Arabidopsis thaliana DHNAT1 – 1,4-dihydroxy-2-naphthoyl-CoA thioesterase 1

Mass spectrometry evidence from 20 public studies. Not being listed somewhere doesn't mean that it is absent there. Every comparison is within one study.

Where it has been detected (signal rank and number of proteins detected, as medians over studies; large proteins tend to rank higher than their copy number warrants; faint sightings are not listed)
* seedling — #2300 of 5700 (6 studies, 1400 to 2900)
* leaf — #2000 of 4000 (2 studies, 1500 to 2600)
* root — #2700 of 6600 (5 studies, 450 to 3100)
* seed — #3400 of 7800 (1 study)
* whole plant — #3400 of 4900 (3 studies, 2000 to 4900)

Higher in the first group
* pNHP1 line vs wild type [leaves of 28-day-old Arabidopsis thaliana plants]: 3.4x (n=3)
* pNHP2 line vs wild type [leaves of 28-day-old Arabidopsis thaliana plants]: 4.3x (n=3)
* var1-1 mutant vs wild type, under cold stress at 12 °C [whole Arabidopsis thaliana plants]: 3.5x (n=3)
* carbon starvation vs control with carbon [Arabidopsis thaliana Col-0 plants]: 3.1x (n=4)
* carbon starvation vs control with carbon, in atg5 knockout [Arabidopsis thaliana plants]: 4.4x (n=4)
* nitrogen starvation vs control with nitrogen, in atg5 knockout [Arabidopsis thaliana plants]: 2.4x (n=4)
* carbon starvation vs control with carbon, in atg7 knockout [Arabidopsis thaliana plants]: 6.1x (n=4); this study has 3 more such comparisons

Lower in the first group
* imbibed (48 h) vs after-ripened seeds, monosomal fraction [seeds of Arabidopsis thaliana accession Cvi-0]: 3.3x (n=3)

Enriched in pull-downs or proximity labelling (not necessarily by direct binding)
* CASP1-TurboID vs plasma membrane TurboID (SYP122) [streptavidin pull-downs from roots of Arabidopsis thaliana seedlings fed biotin]: 4.8x (n=3)